## PPP1R12A, Protein phosphatase 1 regulatory subunit, Equus caballus [ENSECAP00000018104]

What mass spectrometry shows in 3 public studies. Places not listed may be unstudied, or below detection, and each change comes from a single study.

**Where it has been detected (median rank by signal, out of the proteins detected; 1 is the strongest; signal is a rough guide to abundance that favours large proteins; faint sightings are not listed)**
• myofibroblasts; #210 of 3200 (1 study)
• right atrium; #900 of 4800 (1 study)
• left atrium; #920 of 4500 (1 study)
• right ventricle; #970 of 4600 (1 study)
• left ventricle; #1100 of 4500 (1 study)
• superficial digital flexor tendon; #1200 of 4600 (1 study)
• common digital extensor tendon; #1300 of 3800 (1 study)
• deep digital flexor tendon; #1300 of 3900 (1 study)